== Os08g0231400, Germin-like protein 8-12, Oryza sativa ==

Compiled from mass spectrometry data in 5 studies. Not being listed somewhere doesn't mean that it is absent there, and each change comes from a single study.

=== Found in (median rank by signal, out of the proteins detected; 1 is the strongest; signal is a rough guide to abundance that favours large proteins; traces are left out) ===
leaf (Oryza sativa with Magnaporthe oryzae); no. 390 of 2300 (1 study)
shoot; no. 540 of 4300 (1 study)
leaf (Oryza sativa with Schizotetranychus oryzae); no. 200 of 510 (1 study)
shoot (Oryza sativa with Rhizoctonia solani); no. 750 of 4300 (1 study)
leaf; no. 960 of 2200 (4 studies, 140 to 4000)